Title: SRPK2 (SRSF protein kinase 2) in Bos taurus [A0A3Q1LKL2]

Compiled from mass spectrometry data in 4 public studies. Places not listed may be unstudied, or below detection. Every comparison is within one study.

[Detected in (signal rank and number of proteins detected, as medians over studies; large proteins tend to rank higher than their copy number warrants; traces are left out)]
arcuate nucleus: rank 1900 of 4300 (1 study)
sperm: rank 1500 of 2500 (1 study)
testis: rank 2300 of 4400 (1 study)

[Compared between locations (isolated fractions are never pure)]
Bos taurus decellularized extracellular matrix | ovarian cortex vs ovarian medulla | 1.8× higher (n=10)